**A0A2R9J7Q3 (Uncharacterized protein) in Hordeum vulgare**

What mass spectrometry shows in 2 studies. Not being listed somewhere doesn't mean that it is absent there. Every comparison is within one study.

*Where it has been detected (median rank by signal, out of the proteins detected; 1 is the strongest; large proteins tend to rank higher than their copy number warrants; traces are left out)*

* root tip	#180 of 3900 (1 study)
* shoot	#330 of 1800 (1 study)
* root	#350 of 1900 (1 study)

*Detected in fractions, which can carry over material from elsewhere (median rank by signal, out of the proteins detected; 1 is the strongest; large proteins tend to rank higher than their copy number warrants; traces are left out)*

* root tip, chromosome-depleted fraction	#380 of 4200 (1 study)
* root tip, chromosomes	#400 of 3400 (1 study)